**TGGT1_232660 – Hsp70 interacting protein HIP in Toxoplasma gondii**

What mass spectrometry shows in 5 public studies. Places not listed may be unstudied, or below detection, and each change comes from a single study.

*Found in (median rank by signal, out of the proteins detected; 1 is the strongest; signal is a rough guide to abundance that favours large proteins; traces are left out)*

tachyzoites [rank 420 of 4400 (3 studies, 360 to 550)]
cultured cells [rank 460 of 2600 (1 study)]

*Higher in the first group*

cultured human cells | Toxoplasma gondii infection vs uninfected | quantified only in infected (n=6)